== pde-6, Probable 3',5'-cyclic phosphodiesterase pde-6 in Caenorhabditis elegans ==

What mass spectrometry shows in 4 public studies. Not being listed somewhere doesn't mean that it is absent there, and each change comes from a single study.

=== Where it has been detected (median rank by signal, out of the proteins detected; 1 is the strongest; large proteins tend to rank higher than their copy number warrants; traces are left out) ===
- young adult [rank 2800 of 4900 (1 study)]
- L4 larva [rank 3200 of 6000 (1 study)]
- whole animal [rank 3200 of 5500 (2 studies, 3000 to 3400)]

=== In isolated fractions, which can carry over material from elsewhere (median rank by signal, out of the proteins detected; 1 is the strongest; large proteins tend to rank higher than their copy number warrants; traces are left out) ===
- L4 larva, mitochondria [rank 1200 of 5900 (1 study)]